nuoM – NADH-quinone oxidoreductase subunit M, Escherichia coli

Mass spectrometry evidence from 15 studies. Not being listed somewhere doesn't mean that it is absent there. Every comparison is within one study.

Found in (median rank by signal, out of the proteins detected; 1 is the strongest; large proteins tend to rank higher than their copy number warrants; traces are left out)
cultured cells; no. 800 of 2100 (13 studies, middle half 560 to 1200)
biofilm; no. 1600 of 2400 (1 study)

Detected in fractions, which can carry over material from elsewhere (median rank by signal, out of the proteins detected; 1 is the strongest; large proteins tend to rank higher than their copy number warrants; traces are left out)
cultured cells, protein aggregates; no. 420 of 2400 (1 study)
cultured cells, insoluble fraction; no. 470 of 1900 (1 study)

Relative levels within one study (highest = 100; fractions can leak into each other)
fractions of cultured cells: membrane vesicles, gradient fraction 4 100, membrane vesicles, gradient fraction 3 96, membrane vesicles, gradient fraction 5 74, membrane vesicles, gradient fraction 2 68, down to membrane vesicles 25